**Effect of the BET inhibitor JQ1 on extracellular vesicle proteins in bronchoalveolar lavage fluid of poly I:C-treated mice**

Mice were given poly I:C, a synthetic double-stranded RNA that activates toll-like receptor 3 and drives NF-κB/RelA-dependent innate inflammation in the airway. One group also received JQ1, a bromodomain inhibitor that blocks all BET proteins (BRD2, BRD3, BRD4 and BRDT) from reading acetylated chromatin and so dampens inflammatory gene transcription. Extracellular vesicles were isolated from bronchoalveolar lavage fluid and compared with those from mice given poly I:C alone.

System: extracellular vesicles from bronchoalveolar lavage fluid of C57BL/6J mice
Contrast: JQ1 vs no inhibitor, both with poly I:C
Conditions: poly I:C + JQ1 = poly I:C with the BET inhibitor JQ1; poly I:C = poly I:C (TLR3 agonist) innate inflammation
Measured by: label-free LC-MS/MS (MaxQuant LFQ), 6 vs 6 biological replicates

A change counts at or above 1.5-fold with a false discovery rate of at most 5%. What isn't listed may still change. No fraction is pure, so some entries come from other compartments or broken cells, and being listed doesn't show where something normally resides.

Of 92 proteins tested, 6 were higher and 9 lower in “poly I:C + JQ1” than in “poly I:C”.

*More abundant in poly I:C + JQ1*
Cytochrome P450 2A5 (Cyp2a5/Cyp2a4): 4.9-fold, 4/4 agree; Annexin A1 (Anxa1): 4.7-fold, 3/3 agree; Annexin A5 (Anxa5): 3.7-fold, 4/4 agree; Tubulin alpha-1C chain (Tuba1c/Tuba1a/Tuba1b/…): 3.2-fold, 6/6 agree; Alpha-1-antitrypsin 1-5 (Serpina1e): 2.9-fold, 6/6 agree; Serine protease inhibitor A3K (Serpina3k): 2.8-fold, 5/6 agree.

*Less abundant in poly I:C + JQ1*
Apolipoprotein E (Apoe): 15-fold, 6/6 agree; Fibronectin (Fn1): 8.6-fold, 6/6 agree; Histidine-rich glycoprotein (Hrg): 4.3-fold, 4/4 agree; Ceruloplasmin (Cp): 4.1-fold, 6/6 agree; Fibrinogen gamma chain (Fgg): 3.3-fold, 6/6 agree; Clusterin (Clu): 2.6-fold, 5/5 agree; Hemopexin (Hpx): 2-fold, 6/6 agree; Kininogen-1 (Kng1): 1.9-fold, 6/6 agree; Complement C3 (C3): 1.8-fold, 6/6 agree.

Most of the proteins lower with JQ1 are plasma-derived: apolipoprotein E, fibronectin, histidine-rich glycoprotein, ceruloplasmin, fibrinogen gamma, clusterin, hemopexin, kininogen and complement C3. These can reach lavage fluid through plasma exudation and tend to co-isolate with vesicles, so part of the shift may reflect altered exudate rather than vesicle cargo. Annexins A1 and A5 are among the increases.